H2BC4 (Histone H2B) in Felis catus

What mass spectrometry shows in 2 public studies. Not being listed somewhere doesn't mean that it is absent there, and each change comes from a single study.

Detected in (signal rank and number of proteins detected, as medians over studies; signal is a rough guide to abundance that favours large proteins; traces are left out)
• renal medulla; no. 250 of 2400 (1 study)
• renal cortex; no. 390 of 2600 (1 study)
• brain; no. 290 of 1300 (1 study)